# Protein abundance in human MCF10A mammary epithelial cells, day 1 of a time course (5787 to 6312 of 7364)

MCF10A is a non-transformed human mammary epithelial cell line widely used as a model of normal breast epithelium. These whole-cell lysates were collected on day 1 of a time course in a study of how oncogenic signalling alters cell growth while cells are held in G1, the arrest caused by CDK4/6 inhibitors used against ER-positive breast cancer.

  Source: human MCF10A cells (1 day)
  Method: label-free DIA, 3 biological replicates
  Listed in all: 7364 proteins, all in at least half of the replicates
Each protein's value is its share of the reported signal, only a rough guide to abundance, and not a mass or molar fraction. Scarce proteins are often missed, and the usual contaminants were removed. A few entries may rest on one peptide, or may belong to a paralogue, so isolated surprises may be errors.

| rank | gene | share (ppm) | found in |
| --- | --- | --- | --- |
| 5787 | BCAS3 | 2 | 3/3 |
| 5788 | PPDPF | 2 | 3/3 |
| 5789 | DMXL2 | 2 | 3/3 |
| 5790 | SC5D | 2 | 3/3 |
| 5791 | STAMBPL1 | 2 | 3/3 |
| 5792 | PRKACG | 2 | 3/3 |
| 5793 | AVEN | 2 | 3/3 |
| 5794 | EYA3 | 2 | 3/3 |
| 5795 | SLC23A2 | 2 | 3/3 |
| 5796 | TVP23B | 2 | 3/3 |
| 5797 | CPNE7 | 2 | 3/3 |
| 5798 | NSMCE3 | 2 | 3/3 |
| 5799 | MXRA7 | 2 | 3/3 |
| 5800 | AKAP11 | 2 | 3/3 |
| 5801 | P3H4 | 2 | 3/3 |
| 5802 | RCE1 | 1.9 | 3/3 |
| 5803 | GDF15 | 1.9 | 3/3 |
| 5804 | TAGLN3 | 1.9 | 3/3 |
| 5805 | ARB2A | 1.9 | 3/3 |
| 5806 | ABCA12 | 1.9 | 3/3 |
| 5807 | DHRS3 | 1.9 | 3/3 |
| 5808 | CRIPT | 1.9 | 3/3 |
| 5809 | SNX16 | 1.9 | 3/3 |
| 5810 | FIG4 | 1.9 | 3/3 |
| 5811 | TMEM126B | 1.9 | 3/3 |
| 5812 | ZNF787 | 1.9 | 3/3 |
| 5813 | ZKSCAN1 | 1.9 | 3/3 |
| 5814 | GORASP1 | 1.9 | 3/3 |
| 5815 | ST3GAL1 | 1.9 | 3/3 |
| 5816 | R3HDM1 | 1.9 | 3/3 |
| 5817 | NUDT3 | 1.9 | 3/3 |
| 5818 | SPC25 | 1.9 | 3/3 |
| 5819 | CASZ1 | 1.9 | 3/3 |
| 5820 | TSKU | 1.9 | 3/3 |
| 5821 | EPG5 | 1.9 | 3/3 |
| 5822 | OARD1 | 1.9 | 3/3 |
| 5823 | LTBR | 1.9 | 3/3 |
| 5824 | ALKBH6 | 1.9 | 3/3 |
| 5825 | IRX4 | 1.9 | 3/3 |
| 5826 | TMEM209 | 1.9 | 3/3 |
| 5827 | DHX40 | 1.9 | 3/3 |
| 5828 | UBE3B | 1.9 | 3/3 |
| 5829 | ZNF281 | 1.9 | 3/3 |
| 5830 | TLE5 | 1.9 | 3/3 |
| 5831 | CASKIN2 | 1.9 | 3/3 |
| 5832 | ALG11 | 1.9 | 3/3 |
| 5833 | NMI | 1.9 | 3/3 |
| 5834 | CBLC | 1.9 | 3/3 |
| 5835 | MOB1A | 1.9 | 3/3 |
| 5836 | ELOVL7 | 1.9 | 3/3 |
| 5837 | NCALD | 1.9 | 3/3 |
| 5838 | TDRD3 | 1.9 | 3/3 |
| 5839 | PIP4K2B | 1.9 | 3/3 |
| 5840 | DENND6A | 1.9 | 3/3 |
| 5841 | RHOD | 1.9 | 3/3 |
| 5842 | EIF4ENIF1 | 1.9 | 3/3 |
| 5843 | CARMIL2 | 1.9 | 3/3 |
| 5844 | CHML | 1.9 | 3/3 |
| 5845 | TYK2 | 1.9 | 3/3 |
| 5846 | TMEM41A | 1.9 | 3/3 |
| 5847 | MDP1 | 1.9 | 3/3 |
| 5848 | ZHX2 | 1.9 | 3/3 |
| 5849 | CHCHD5 | 1.9 | 3/3 |
| 5850 | MYEF2 | 1.9 | 2/3 |
| 5851 | TTC17 | 1.9 | 3/3 |
| 5852 | THAP12 | 1.9 | 3/3 |
| 5853 | CDCA2 | 1.9 | 3/3 |
| 5854 | MREG | 1.9 | 3/3 |
| 5855 | ZFTRAF1 | 1.9 | 3/3 |
| 5856 | DAXX | 1.9 | 3/3 |
| 5857 | IGLL1 | 1.9 | 3/3 |
| 5858 | MAN2A2 | 1.9 | 3/3 |
| 5859 | CLEC16A | 1.9 | 3/3 |
| 5860 | FRA10AC1 | 1.9 | 3/3 |
| 5861 | PYGO2 | 1.8 | 3/3 |
| 5862 | ATP9A | 1.8 | 3/3 |
| 5863 | TAF1C | 1.8 | 3/3 |
| 5864 | HAUS8 | 1.8 | 3/3 |
| 5865 | INPP5K | 1.8 | 3/3 |
| 5866 | PEX6 | 1.8 | 3/3 |
| 5867 | NKIRAS1 | 1.8 | 3/3 |
| 5868 | ZC3H8 | 1.8 | 3/3 |
| 5869 | BLOC1S6 | 1.8 | 3/3 |
| 5870 | FAM89A | 1.8 | 3/3 |
| 5871 | NAA16 | 1.8 | 3/3 |
| 5872 | RELL1 | 1.8 | 3/3 |
| 5873 | SULT2B1 | 1.8 | 3/3 |
| 5874 | RHPN2 | 1.8 | 3/3 |
| 5875 | SIRT1 | 1.8 | 3/3 |
| 5876 | CRCP | 1.8 | 3/3 |
| 5877 | PGBD4 | 1.8 | 3/3 |
| 5878 | MIF4GD | 1.8 | 3/3 |
| 5879 | PEG10 | 1.8 | 3/3 |
| 5880 | KLHL9/KLHL13 | 1.8 | 3/3 |
| 5881 | ANXA13 | 1.8 | 2/3 |
| 5882 | OSTM1 | 1.8 | 3/3 |
| 5883 | NUDT4B | 1.8 | 3/3 |
| 5884 | PPP3CC | 1.8 | 3/3 |
| 5885 | IL1RN | 1.8 | 3/3 |
| 5886 | MTO1 | 1.8 | 3/3 |
| 5887 | CABLES1 | 1.8 | 2/3 |
| 5888 | DPH7 | 1.8 | 3/3 |
| 5889 | SLC15A4 | 1.8 | 3/3 |
| 5890 | ATF1 | 1.8 | 3/3 |
| 5891 | LYRM2 | 1.8 | 3/3 |
| 5892 | OGFOD3 | 1.8 | 3/3 |
| 5893 | RUNX1 | 1.8 | 3/3 |
| 5894 | ZFYVE19 | 1.8 | 3/3 |
| 5895 | TRIQK | 1.8 | 3/3 |
| 5896 | MARF1 | 1.8 | 3/3 |
| 5897 | CCNB2 | 1.8 | 3/3 |
| 5898 | THAP11 | 1.8 | 3/3 |
| 5899 | CRABP2 | 1.8 | 3/3 |
| 5900 | CLK2 | 1.8 | 3/3 |
| 5901 | DNTTIP1 | 1.8 | 3/3 |
| 5902 | SIGIRR | 1.8 | 3/3 |
| 5903 | BUD13 | 1.8 | 3/3 |
| 5904 | MTIF3 | 1.8 | 3/3 |
| 5905 | SLU7 | 1.8 | 3/3 |
| 5906 | CEACAM1 | 1.8 | 3/3 |
| 5907 | LENG8 | 1.8 | 3/3 |
| 5908 | SERF2 | 1.7 | 3/3 |
| 5909 | FBXO9 | 1.7 | 3/3 |
| 5910 | FAIM | 1.7 | 3/3 |
| 5911 | HYCC1 | 1.7 | 3/3 |
| 5912 | ZNF574 | 1.7 | 3/3 |
| 5913 | GHDC | 1.7 | 3/3 |
| 5914 | MRTFA | 1.7 | 3/3 |
| 5915 | COX8A | 1.7 | 3/3 |
| 5916 | STX3 | 1.7 | 3/3 |
| 5917 | UNC93B1 | 1.7 | 3/3 |
| 5918 | SYVN1 | 1.7 | 3/3 |
| 5919 | SPPL2A | 1.7 | 3/3 |
| 5920 | TIMELESS | 1.7 | 3/3 |
| 5921 | TOMM5 | 1.7 | 3/3 |
| 5922 | PLPP2 | 1.7 | 3/3 |
| 5923 | SAC3D1 | 1.7 | 3/3 |
| 5924 | HMMR | 1.7 | 3/3 |
| 5925 | RAC3 | 1.7 | 3/3 |
| 5926 | TMEM102 | 1.7 | 3/3 |
| 5927 | COX19 | 1.7 | 3/3 |
| 5928 | HIRIP3 | 1.7 | 3/3 |
| 5929 | TANK | 1.7 | 3/3 |
| 5930 | GNB1L | 1.7 | 3/3 |
| 5931 | SLC25A30 | 1.7 | 3/3 |
| 5932 | PROM2 | 1.7 | 3/3 |
| 5933 | RABL2A/RABL2B | 1.7 | 3/3 |
| 5934 | MT-ND2 | 1.7 | 3/3 |
| 5935 | SLC30A9 | 1.7 | 3/3 |
| 5936 | DTNBP1 | 1.7 | 3/3 |
| 5937 | ENTPD2 | 1.7 | 3/3 |
| 5938 | LARP1B | 1.7 | 3/3 |
| 5939 | BORCS6 | 1.7 | 3/3 |
| 5940 | CMTR2 | 1.7 | 3/3 |
| 5941 | TTC33 | 1.7 | 3/3 |
| 5942 | CACTIN | 1.7 | 3/3 |
| 5943 | HDDC3 | 1.7 | 3/3 |
| 5944 | PCDHB6 | 1.7 | 3/3 |
| 5945 | TRIT1 | 1.7 | 3/3 |
| 5946 | CCDC88C | 1.7 | 3/3 |
| 5947 | GSTM4 | 1.7 | 3/3 |
| 5948 | ATP8B1 | 1.7 | 3/3 |
| 5949 | SNX15 | 1.7 | 3/3 |
| 5950 | NR2F2 | 1.7 | 3/3 |
| 5951 | FNBP1 | 1.7 | 3/3 |
| 5952 | LAGE3 | 1.7 | 3/3 |
| 5953 | SLC16A2 | 1.7 | 3/3 |
| 5954 | MED28 | 1.7 | 3/3 |
| 5955 | TRAF6 | 1.7 | 3/3 |
| 5956 | MAZ | 1.7 | 3/3 |
| 5957 | SMPD1 | 1.7 | 3/3 |
| 5958 | WDR73 | 1.7 | 3/3 |
| 5959 | DOLPP1 | 1.7 | 3/3 |
| 5960 | ZNF280C | 1.6 | 3/3 |
| 5961 | ZNRF2 | 1.6 | 3/3 |
| 5962 | PDE4D | 1.6 | 3/3 |
| 5963 | SMIM12 | 1.6 | 3/3 |
| 5964 | NOCT | 1.6 | 3/3 |
| 5965 | SERPING1 | 1.6 | 3/3 |
| 5966 | SGMS1 | 1.6 | 3/3 |
| 5967 | ANKRD54 | 1.6 | 3/3 |
| 5968 | TFCP2L1 | 1.6 | 3/3 |
| 5969 | MICALL2 | 1.6 | 2/3 |
| 5970 | BCL3 | 1.6 | 3/3 |
| 5971 | NISCH | 1.6 | 3/3 |
| 5972 | EXTL2 | 1.6 | 3/3 |
| 5973 | ACP3 | 1.6 | 3/3 |
| 5974 | NAAA | 1.6 | 3/3 |
| 5975 | TRUB2 | 1.6 | 3/3 |
| 5976 | METTL17 | 1.6 | 3/3 |
| 5977 | KLHDC2 | 1.6 | 3/3 |
| 5978 | NEIL2 | 1.6 | 3/3 |
| 5979 | HDAC6 | 1.6 | 3/3 |
| 5980 | CCDC30 | 1.6 | 3/3 |
| 5981 | WDR45 | 1.6 | 3/3 |
| 5982 | CENPV | 1.6 | 3/3 |
| 5983 | SESN2 | 1.6 | 3/3 |
| 5984 | FAM8A1 | 1.6 | 3/3 |
| 5985 | SLC25A46 | 1.6 | 3/3 |
| 5986 | FAM32A | 1.6 | 3/3 |
| 5987 | TMEM177 | 1.6 | 3/3 |
| 5988 | NFKBIA | 1.6 | 3/3 |
| 5989 | NANP | 1.6 | 3/3 |
| 5990 | ZFYVE1 | 1.6 | 3/3 |
| 5991 | GRPEL2 | 1.6 | 3/3 |
| 5992 | MT-CO1 | 1.6 | 3/3 |
| 5993 | FUT1 | 1.6 | 3/3 |
| 5994 | IFT20 | 1.6 | 3/3 |
| 5995 | STARD4 | 1.6 | 3/3 |
| 5996 | LXN | 1.6 | 3/3 |
| 5997 | SORT1 | 1.6 | 3/3 |
| 5998 | MAPK12 | 1.6 | 3/3 |
| 5999 | IP6K1 | 1.5 | 3/3 |
| 6000 | ZNF592 | 1.5 | 3/3 |
| 6001 | C1GALT1C1 | 1.5 | 3/3 |
| 6002 | RALGAPA2 | 1.5 | 3/3 |
| 6003 | MYO19 | 1.5 | 3/3 |
| 6004 | UBXN8 | 1.5 | 3/3 |
| 6005 | ETNK1 | 1.5 | 3/3 |
| 6006 | CRAT | 1.5 | 3/3 |
| 6007 | SLC30A5 | 1.5 | 3/3 |
| 6008 | CTDSP1 | 1.5 | 3/3 |
| 6009 | BBLN | 1.5 | 3/3 |
| 6010 | MAPT | 1.5 | 3/3 |
| 6011 | ROBO1 | 1.5 | 3/3 |
| 6012 | TUSC1 | 1.5 | 3/3 |
| 6013 | TSPAN14 | 1.5 | 3/3 |
| 6014 | MGAT5 | 1.5 | 3/3 |
| 6015 | TBC1D8B | 1.5 | 3/3 |
| 6016 | TAB3 | 1.5 | 3/3 |
| 6017 | PSMB10 | 1.5 | 3/3 |
| 6018 | ABL2 | 1.5 | 3/3 |
| 6019 | ELL | 1.5 | 3/3 |
| 6020 | SCYL3 | 1.5 | 3/3 |
| 6021 | RIT1 | 1.5 | 3/3 |
| 6022 | YOD1 | 1.5 | 3/3 |
| 6023 | ATP6V1B1 | 1.5 | 3/3 |
| 6024 | RDH10 | 1.5 | 3/3 |
| 6025 | DNAJC16 | 1.5 | 3/3 |
| 6026 | TK2 | 1.5 | 3/3 |
| 6027 | CLYBL | 1.5 | 3/3 |
| 6028 | WRN | 1.5 | 3/3 |
| 6029 | TARS3 | 1.5 | 3/3 |
| 6030 | TPRN | 1.5 | 3/3 |
| 6031 | CDS1 | 1.5 | 3/3 |
| 6032 | SDR16C5 | 1.5 | 3/3 |
| 6033 | CDCA5 | 1.5 | 3/3 |
| 6034 | BLTP2 | 1.5 | 3/3 |
| 6035 | TINAGL1 | 1.5 | 3/3 |
| 6036 | ELOVL4 | 1.5 | 3/3 |
| 6037 | AHR | 1.5 | 3/3 |
| 6038 | CSNK1E | 1.5 | 3/3 |
| 6039 | KIF20B | 1.5 | 3/3 |
| 6040 | WDCP | 1.5 | 3/3 |
| 6041 | CHPF2 | 1.5 | 3/3 |
| 6042 | CEP89 | 1.5 | 3/3 |
| 6043 | MAP3K6 | 1.5 | 3/3 |
| 6044 | PLA2G15 | 1.5 | 3/3 |
| 6045 | SPTBN4 | 1.5 | 3/3 |
| 6046 | MFGE8 | 1.5 | 3/3 |
| 6047 | NDUFAF5 | 1.5 | 3/3 |
| 6048 | SSBP4 | 1.5 | 3/3 |
| 6049 | PXK | 1.5 | 3/3 |
| 6050 | CD58 | 1.5 | 3/3 |
| 6051 | ARRB2 | 1.5 | 3/3 |
| 6052 | RSBN1 | 1.5 | 3/3 |
| 6053 | TCTN3 | 1.5 | 3/3 |
| 6054 | TUBGCP6 | 1.5 | 3/3 |
| 6055 | P3H3 | 1.5 | 3/3 |
| 6056 | PACC1 | 1.5 | 3/3 |
| 6057 | SPDL1 | 1.5 | 3/3 |
| 6058 | KDELR1 | 1.4 | 3/3 |
| 6059 | SPIRE1 | 1.4 | 3/3 |
| 6060 | TMEM181 | 1.4 | 3/3 |
| 6061 | WASHC2C | 1.4 | 3/3 |
| 6062 | KIRREL1 | 1.4 | 3/3 |
| 6063 | TMEM259 | 1.4 | 3/3 |
| 6064 | DHX34 | 1.4 | 3/3 |
| 6065 | GCAT | 1.4 | 3/3 |
| 6066 | BTN2A1 | 1.4 | 3/3 |
| 6067 | SYNJ2 | 1.4 | 3/3 |
| 6068 | SAA1 | 1.4 | 3/3 |
| 6069 | PPP1R3D | 1.4 | 3/3 |
| 6070 | NLRX1 | 1.4 | 3/3 |
| 6071 | NCAM2 | 1.4 | 3/3 |
| 6072 | CLIC6 | 1.4 | 3/3 |
| 6073 | TMUB2 | 1.4 | 2/3 |
| 6074 | ALKBH7 | 1.4 | 3/3 |
| 6075 | XYLT2 | 1.4 | 3/3 |
| 6076 | SLBP | 1.4 | 3/3 |
| 6077 | C3orf38 | 1.4 | 3/3 |
| 6078 | NDUFAF6 | 1.4 | 3/3 |
| 6079 | LDAH | 1.4 | 3/3 |
| 6080 | ACYP2 | 1.4 | 3/3 |
| 6081 | VPS8 | 1.4 | 3/3 |
| 6082 | TYW1B/TYW1 | 1.4 | 3/3 |
| 6083 | TTL | 1.4 | 3/3 |
| 6084 | ECT2 | 1.4 | 3/3 |
| 6085 | CTIF | 1.4 | 3/3 |
| 6086 | SHROOM3 | 1.4 | 3/3 |
| 6087 | MED9 | 1.4 | 3/3 |
| 6088 | KATNB1 | 1.4 | 3/3 |
| 6089 | NRBF2 | 1.4 | 3/3 |
| 6090 | MT-CYB | 1.4 | 3/3 |
| 6091 | ATG13 | 1.4 | 3/3 |
| 6092 | SLC38A10 | 1.4 | 3/3 |
| 6093 | H6PD | 1.4 | 3/3 |
| 6094 | AGR2 | 1.4 | 3/3 |
| 6095 | CDA | 1.4 | 3/3 |
| 6096 | MANEAL | 1.4 | 3/3 |
| 6097 | ERCC4 | 1.4 | 3/3 |
| 6098 | PKHD1 | 1.4 | 3/3 |
| 6099 | GNA12 | 1.4 | 3/3 |
| 6100 | CNKSR1 | 1.4 | 3/3 |
| 6101 | FHIP1A | 1.4 | 3/3 |
| 6102 | IFT74 | 1.3 | 3/3 |
| 6103 | PIK3CA | 1.3 | 3/3 |
| 6104 | C2CD2 | 1.3 | 3/3 |
| 6105 | SH3TC2 | 1.3 | 3/3 |
| 6106 | TMPPE | 1.3 | 3/3 |
| 6107 | HYI | 1.3 | 3/3 |
| 6108 | ZNF609 | 1.3 | 3/3 |
| 6109 | RHBDD1 | 1.3 | 3/3 |
| 6110 | UBASH3B | 1.3 | 3/3 |
| 6111 | C1orf198 | 1.3 | 3/3 |
| 6112 | FAT2 | 1.3 | 3/3 |
| 6113 | SHROOM1 | 1.3 | 3/3 |
| 6114 | CXADR | 1.3 | 3/3 |
| 6115 | CENPS | 1.3 | 3/3 |
| 6116 | KAT8 | 1.3 | 3/3 |
| 6117 | USP38 | 1.3 | 3/3 |
| 6118 | PFN3 | 1.3 | 3/3 |
| 6119 | TASOR2 | 1.3 | 3/3 |
| 6120 | ACAD10 | 1.3 | 3/3 |
| 6121 | MCAM | 1.3 | 3/3 |
| 6122 | MTG2 | 1.3 | 3/3 |
| 6123 | TTYH3 | 1.3 | 3/3 |
| 6124 | RNF170 | 1.3 | 3/3 |
| 6125 | APOE | 1.3 | 2/3 |
| 6126 | CCNY | 1.3 | 3/3 |
| 6127 | SLC6A17 | 1.3 | 3/3 |
| 6128 | MTARC2 | 1.3 | 3/3 |
| 6129 | RAB7B | 1.3 | 3/3 |
| 6130 | AGO1 | 1.3 | 3/3 |
| 6131 | RNASE7 | 1.3 | 3/3 |
| 6132 | CAMK1 | 1.3 | 3/3 |
| 6133 | SH3YL1 | 1.3 | 3/3 |
| 6134 | ANTXR2 | 1.3 | 3/3 |
| 6135 | NDFIP1 | 1.3 | 3/3 |
| 6136 | KCTD3 | 1.3 | 3/3 |
| 6137 | NRM | 1.3 | 3/3 |
| 6138 | SEMA3C | 1.3 | 3/3 |
| 6139 | UBTD2 | 1.3 | 3/3 |
| 6140 | C2orf76 | 1.3 | 3/3 |
| 6141 | TMCO3 | 1.3 | 3/3 |
| 6142 | PHKA2 | 1.3 | 3/3 |
| 6143 | TAF4 | 1.3 | 3/3 |
| 6144 | FBXL16 | 1.3 | 3/3 |
| 6145 | FBXO44 | 1.3 | 3/3 |
| 6146 | ARHGAP23 | 1.3 | 3/3 |
| 6147 | MTFR1 | 1.3 | 3/3 |
| 6148 | H1-0 | 1.3 | 2/3 |
| 6149 | PLAU | 1.3 | 3/3 |
| 6150 | NFIX | 1.3 | 3/3 |
| 6151 | NCOA6 | 1.3 | 3/3 |
| 6152 | AP5B1 | 1.3 | 3/3 |
| 6153 | RYBP | 1.3 | 3/3 |
| 6154 | AP3S2 | 1.3 | 3/3 |
| 6155 | CLN8 | 1.3 | 3/3 |
| 6156 | SLC39A6 | 1.2 | 3/3 |
| 6157 | BRD1 | 1.2 | 3/3 |
| 6158 | FBXW9 | 1.2 | 3/3 |
| 6159 | PDSS2 | 1.2 | 3/3 |
| 6160 | LYRM1 | 1.2 | 3/3 |
| 6161 | ENPP4 | 1.2 | 3/3 |
| 6162 | RETREG1 | 1.2 | 3/3 |
| 6163 | TUFT1 | 1.2 | 3/3 |
| 6164 | UBL3 | 1.2 | 3/3 |
| 6165 | CPA4 | 1.2 | 3/3 |
| 6166 | TRAF3IP2 | 1.2 | 3/3 |
| 6167 | SPAG5 | 1.2 | 3/3 |
| 6168 | ALG3 | 1.2 | 3/3 |
| 6169 | PHLDA1 | 1.2 | 3/3 |
| 6170 | RAB3A | 1.2 | 3/3 |
| 6171 | JUND | 1.2 | 3/3 |
| 6172 | IFI30 | 1.2 | 3/3 |
| 6173 | CIB1 | 1.2 | 3/3 |
| 6174 | GAS2L1 | 1.2 | 3/3 |
| 6175 | ARL6IP6 | 1.2 | 3/3 |
| 6176 | HERC1 | 1.2 | 3/3 |
| 6177 | YPEL5 | 1.2 | 3/3 |
| 6178 | SLC25A33 | 1.2 | 3/3 |
| 6179 | RALGPS2 | 1.2 | 3/3 |
| 6180 | FBXO21 | 1.2 | 3/3 |
| 6181 | TRPM7 | 1.2 | 3/3 |
| 6182 | LAPTM4A | 1.2 | 3/3 |
| 6183 | C1GALT1 | 1.2 | 3/3 |
| 6184 | PIAS1 | 1.2 | 3/3 |
| 6185 | CHST3 | 1.2 | 3/3 |
| 6186 | USP12/USP46 | 1.2 | 3/3 |
| 6187 | FASTKD3 | 1.2 | 3/3 |
| 6188 | SGK1 | 1.2 | 3/3 |
| 6189 | NSUN6 | 1.2 | 3/3 |
| 6190 | POPDC1-AS1 | 1.2 | 3/3 |
| 6191 | ALG6 | 1.2 | 3/3 |
| 6192 | GRAMD2B | 1.2 | 3/3 |
| 6193 | RAB2B | 1.2 | 3/3 |
| 6194 | OFD1 | 1.2 | 3/3 |
| 6195 | DCUN1D3 | 1.2 | 3/3 |
| 6196 | PNMA3 | 1.2 | 3/3 |
| 6197 | TMEM9 | 1.2 | 3/3 |
| 6198 | GNB2 | 1.2 | 3/3 |
| 6199 | TWNK | 1.2 | 3/3 |
| 6200 | NCAPH2 | 1.2 | 3/3 |
| 6201 | CNEP1R1 | 1.2 | 3/3 |
| 6202 | ITM2B | 1.2 | 3/3 |
| 6203 | PRR12 | 1.2 | 3/3 |
| 6204 | SLC35A3 | 1.2 | 3/3 |
| 6205 | HSD17B2 | 1.2 | 2/3 |
| 6206 | USF2 | 1.2 | 3/3 |
| 6207 | EBAG9 | 1.2 | 3/3 |
| 6208 | RGP1 | 1.2 | 3/3 |
| 6209 | ATP6V0D2 | 1.2 | 3/3 |
| 6210 | PRDM10 | 1.2 | 3/3 |
| 6211 | AKT3 | 1.2 | 3/3 |
| 6212 | KLHL11 | 1.2 | 3/3 |
| 6213 | DAAM1 | 1.2 | 3/3 |
| 6214 | BCAS1 | 1.2 | 3/3 |
| 6215 | FEM1B | 1.2 | 3/3 |
| 6216 | NAT14 | 1.2 | 3/3 |
| 6217 | ALKBH2 | 1.2 | 3/3 |
| 6218 | ZFAND2B | 1.2 | 3/3 |
| 6219 | ZBTB21 | 1.2 | 3/3 |
| 6220 | GGACT | 1.1 | 3/3 |
| 6221 | TMEM50B | 1.1 | 3/3 |
| 6222 | LZTR1 | 1.1 | 3/3 |
| 6223 | FUCA1 | 1.1 | 3/3 |
| 6224 | CCNL1 | 1.1 | 3/3 |
| 6225 | DPH6 | 1.1 | 3/3 |
| 6226 | UBB | 1.1 | 3/3 |
| 6227 | KHK | 1.1 | 3/3 |
| 6228 | GFER | 1.1 | 3/3 |
| 6229 | HSCB | 1.1 | 3/3 |
| 6230 | PAN2 | 1.1 | 3/3 |
| 6231 | MEX3D | 1.1 | 3/3 |
| 6232 | TDP2 | 1.1 | 3/3 |
| 6233 | OSBPL6 | 1.1 | 3/3 |
| 6234 | LDAF1 | 1.1 | 3/3 |
| 6235 | TMEM120A | 1.1 | 3/3 |
| 6236 | MEN1 | 1.1 | 3/3 |
| 6237 | FER | 1.1 | 3/3 |
| 6238 | HAGHL | 1.1 | 3/3 |
| 6239 | SULT1C2 | 1.1 | 3/3 |
| 6240 | ZNF316 | 1.1 | 3/3 |
| 6241 | TOP3A | 1.1 | 3/3 |
| 6242 | SHCBP1 | 1.1 | 3/3 |
| 6243 | SLC18B1 | 1.1 | 3/3 |
| 6244 | NRBP2 | 1.1 | 3/3 |
| 6245 | PRMT6 | 1.1 | 3/3 |
| 6246 | PUS3 | 1.1 | 3/3 |
| 6247 | SAPCD2 | 1.1 | 3/3 |
| 6248 | BRMS1 | 1.1 | 3/3 |
| 6249 | MACROD1 | 1.1 | 3/3 |
| 6250 | FUNDC1 | 1.1 | 3/3 |
| 6251 | SLC37A4 | 1.1 | 3/3 |
| 6252 | DDIT4 | 1.1 | 3/3 |
| 6253 | GPATCH1 | 1.1 | 3/3 |
| 6254 | SYNJ2BP | 1.1 | 3/3 |
| 6255 | FAM110C | 1.1 | 3/3 |
| 6256 | ALG10/ALG10B | 1.1 | 3/3 |
| 6257 | SLC31A1 | 1.1 | 3/3 |
| 6258 | CDCA8 | 1.1 | 3/3 |
| 6259 | NDOR1 | 1.1 | 3/3 |
| 6260 | RGS19 | 1.1 | 3/3 |
| 6261 | SLC2A6 | 1.1 | 3/3 |
| 6262 | RAB17 | 1.1 | 3/3 |
| 6263 | PABIR2 | 1.1 | 3/3 |
| 6264 | TNFRSF6B | 1.1 | 3/3 |
| 6265 | SLC35F6 | 1.1 | 3/3 |
| 6266 | RHOC | 1.1 | 3/3 |
| 6267 | SLC49A4 | 1.1 | 3/3 |
| 6268 | FBXW11 | 1.1 | 3/3 |
| 6269 | PLEKHF1 | 1.1 | 3/3 |
| 6270 | FBXO30 | 1.1 | 3/3 |
| 6271 | SLC39A7 | 1.1 | 3/3 |
| 6272 | GTSE1 | 1.1 | 3/3 |
| 6273 | UQCC5 | 1.1 | 3/3 |
| 6274 | POFUT2 | 1.1 | 3/3 |
| 6275 | NACC2 | 1.1 | 3/3 |
| 6276 | TMC8 | 1.1 | 3/3 |
| 6277 | NUDT6 | 1.1 | 3/3 |
| 6278 | AP1S2 | 1.1 | 3/3 |
| 6279 | PPP2R5B | 1.1 | 3/3 |
| 6280 | SHFL | 1.1 | 3/3 |
| 6281 | AUH | 1.1 | 3/3 |
| 6282 | IFNGR1 | 1.1 | 3/3 |
| 6283 | ZNF830 | 1.1 | 3/3 |
| 6284 | TAF5 | 1 | 3/3 |
| 6285 | H3BN98 | 1 | 3/3 |
| 6286 | FBXO28 | 1 | 3/3 |
| 6287 | UTP23 | 1 | 3/3 |
| 6288 | ARNT | 1 | 3/3 |
| 6289 | FBXL8 | 1 | 3/3 |
| 6290 | ATRAID | 1 | 3/3 |
| 6291 | SCNN1G | 1 | 3/3 |
| 6292 | UBE2L6 | 1 | 3/3 |
| 6293 | PET100 | 1 | 3/3 |
| 6294 | SH3BP5L | 1 | 3/3 |
| 6295 | FAM120C | 1 | 3/3 |
| 6296 | ZNF330 | 1 | 3/3 |
| 6297 | LMCD1 | 1 | 3/3 |
| 6298 | ZDHHC21 | 1 | 3/3 |
| 6299 | RC3H1 | 1 | 3/3 |
| 6300 | ITM2C | 1 | 3/3 |
| 6301 | DGKE | 1 | 3/3 |
| 6302 | NKAP | 1 | 3/3 |
| 6303 | MAU2 | 1 | 3/3 |
| 6304 | CNNM3 | 1 | 3/3 |
| 6305 | SLC25A44 | 1 | 3/3 |
| 6306 | UIMC1 | 1 | 3/3 |
| 6307 | ZNF768 | 1 | 3/3 |
| 6308 | CCDC88A | 1 | 3/3 |
| 6309 | IFRD1 | 1 | 3/3 |
| 6310 | MAPKBP1 | 1 | 3/3 |
| 6311 | KIAA0930 | 1 | 3/3 |
| 6312 | ZFYVE21 | 1 | 3/3 |